## PP_2575, YMGG-like Gly-zipper domain-containing protein in Pseudomonas putida

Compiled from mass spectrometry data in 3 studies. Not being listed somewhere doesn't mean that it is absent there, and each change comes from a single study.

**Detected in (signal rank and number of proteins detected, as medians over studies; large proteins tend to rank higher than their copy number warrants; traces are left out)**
• cultured cells: rank 1700 of 2900 (2 studies, 1100 to 2200)

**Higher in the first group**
• 24 h vs 8 h in deepwell plates [Pseudomonas putida KT2440 engineered strain 2595]: 2.4x (n=3)

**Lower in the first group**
• 0.5 uM PQQ vs DMSO, start-phase culture [Pseudomonas putida KT2440 cells]: 1.8x (n=4)
• 50 uM PQQ vs DMSO, start-phase culture [Pseudomonas putida KT2440 cells]: 4.1x (n=4)